## aldh3a2 (Aldehyde dehydrogenase), Xenopus tropicalis

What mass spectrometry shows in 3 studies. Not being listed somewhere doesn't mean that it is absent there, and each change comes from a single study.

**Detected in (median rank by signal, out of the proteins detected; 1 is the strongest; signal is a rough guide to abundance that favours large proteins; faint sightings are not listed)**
toe tip	rank 99 of 2300 (1 study)
toe tip with claw	rank 96 of 2100 (1 study)
back skin	rank 370 of 2100 (1 study)
embryo	rank 1100 of 1900 (1 study)

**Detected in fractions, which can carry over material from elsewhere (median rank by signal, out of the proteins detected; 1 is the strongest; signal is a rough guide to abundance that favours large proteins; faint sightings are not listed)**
skin, stratum corneum	rank 170 of 1200 (1 study)

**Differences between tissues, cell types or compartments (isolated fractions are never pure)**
Xenopus tropicalis | clawless outer toe tips vs back skin | 2.4-fold higher (n=3)